**Gallus gallus PLXNA1, Sema domain-containing protein**

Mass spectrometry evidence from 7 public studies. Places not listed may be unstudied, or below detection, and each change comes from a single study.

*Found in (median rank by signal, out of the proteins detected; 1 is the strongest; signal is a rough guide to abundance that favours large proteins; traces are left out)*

  brain [rank 690 of 6300 (1 study)]
  bursa of Fabricius (Gallus gallus with Reticuloendotheliosis virus) [rank 1500 of 5600 (1 study)]
  embryonic fibroblasts [rank 1000 of 2300 (1 study)]
  midbrain [rank 2600 of 5800 (1 study)]
  chondrogenic micromass culture [rank 3200 of 5900 (1 study)]
  DT40 cells [rank 4100 of 6100 (1 study)]

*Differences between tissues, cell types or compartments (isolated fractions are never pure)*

  migrasomes (collagen) vs cell body [Gallus gallus embryo cells]: 2.8-fold higher (n=3)